## Exportin-T (RHTO_05498), Rhodotorula toruloides

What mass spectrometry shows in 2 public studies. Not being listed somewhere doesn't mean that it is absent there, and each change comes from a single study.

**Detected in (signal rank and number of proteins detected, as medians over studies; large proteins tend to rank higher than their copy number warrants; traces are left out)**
cultured cells  #1600 of 3000 (2 studies, 1200 to 2000)

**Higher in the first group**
adapted strain with 20 mmol/L H2O2 (171 h) vs parental strain without H2O2 (168 h), both in late stationary phase [Rhodotorula toruloides cells grown on xylose in batch bioreactors]: 1.8x (n=3)

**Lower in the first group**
168 h late stationary phase vs 48 h exponential phase [Rhodotorula toruloides cells grown on xylose in batch bioreactors]: 2.5x (n=3)